# rpsS (Small ribosomal subunit protein uS19), Pseudomonas putida

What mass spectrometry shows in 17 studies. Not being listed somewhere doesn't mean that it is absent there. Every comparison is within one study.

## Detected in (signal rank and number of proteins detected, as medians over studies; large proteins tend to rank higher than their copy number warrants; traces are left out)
cultured cells: #150 of 2000 (16 studies, middle half 96 to 180)

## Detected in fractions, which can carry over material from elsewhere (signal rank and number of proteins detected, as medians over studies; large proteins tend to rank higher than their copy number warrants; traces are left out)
cultured cells, membranes: #350 of 2400 (1 study)

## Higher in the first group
Pseudomonas putida KT2440 wild-type cells carrying plasmid pTE518 | 1 g/L isoprenol vs glucose | 2.3x (n=2)
Pseudomonas putida KT2440 wild-type cells carrying plasmid pTE518 | 2 g/L isoprenol vs glucose | 2.3x (n=2)
Pseudomonas putida KT2440 isoprenol-producing CRISPRi strains | CRISPRi of PP_0813, PP_1769, PP_4189 vs control strain | 2x (n=3)

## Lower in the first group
membrane-enriched fraction of cultured Pseudomonas putida BIRD-1 ΔaepXVW mutant cells | 2-aminoethylphosphonate as sole phosphorus source vs low phosphate | 3x (n=3)
cells of engineered Pseudomonas putida KT2440 strains | evolved strain LSM1 vs parental strain JE3692, both in high sugar mixture medium | 2.1x (n=4)
Pseudomonas putida KT2440 engineered strain 2595 | 24 h vs 8 h in deepwell plates | 1.5x (n=3)
Pseudomonas putida KT2440 engineered strain 2595 | 48 h vs 8 h in deepwell plates | 2.8x (n=3)
Pseudomonas putida KT2440 CRISPRi strains engineered for isoprenol production | CRISPRi PP_0812+PP_0813+PP_1317 vs control strain | 1.6x (n=3)
Pseudomonas putida KT2440 CRISPRi strains engineered for isoprenol production | CRISPRi PP_0812+PP_0813+PP_4189 vs control strain | 2.2x (n=3)
Pseudomonas putida KT2440 CRISPRi strains engineered for isoprenol production | CRISPRi PP_0812+PP_0813 vs control strain | 1.7x (n=3)
Pseudomonas putida KT2440 CRISPRi strains engineered for isoprenol production | CRISPRi PP_0812+PP_0815+PP_4189 vs control strain | 1.6x (n=3); this study has 2 more such comparisons